SCP2 Sterol carrier protein 2 in Macaca mulatta

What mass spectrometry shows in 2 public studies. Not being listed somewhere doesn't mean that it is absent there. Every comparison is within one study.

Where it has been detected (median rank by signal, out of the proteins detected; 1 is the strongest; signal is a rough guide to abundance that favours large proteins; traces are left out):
- liver | rank 310 of 4900 (1 study)
- adrenal gland | rank 480 of 7100 (1 study)
- kidney | rank 460 of 5900 (1 study)
- lung | rank 580 of 6200 (1 study)
- thymus | rank 1000 of 6800 (1 study)
- skin of back | rank 1000 of 5300 (1 study)
- ileocecum | rank 1000 of 5300 (1 study)
- duodenum | rank 1100 of 5900 (1 study)
- cecum | rank 1200 of 6500 (1 study)
- stomach | rank 1200 of 6600 (1 study)
- aortic arch | rank 1100 of 4800 (1 study)
- facial skin | rank 960 of 3400 (1 study)
- thyroid gland | rank 1200 of 5000 (1 study)
- pituitary gland | rank 1500 of 7200 (1 study)
- heart | rank 1000 of 3300 (1 study)
- supramarginal gyrus | rank 1400 of 6200 (1 study)
- pancreas | rank 1300 of 5300 (1 study)
- ovary | rank 1200 of 4400 (1 study)
- hippocampus | rank 1500 of 5800 (1 study)
- hypothalamus | rank 1600 of 6100 (1 study)
- femoral artery | rank 1300 of 3500 (1 study)
- superior temporal gyrus | rank 1700 of 6000 (1 study)
- carotid artery | rank 1800 of 4500 (1 study)
- uterus | rank 1900 of 4800 (1 study)

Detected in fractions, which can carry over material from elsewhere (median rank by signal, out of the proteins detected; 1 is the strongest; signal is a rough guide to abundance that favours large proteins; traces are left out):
- prefrontal cortex, heat-stable fraction | rank 250 of 1200 (1 study)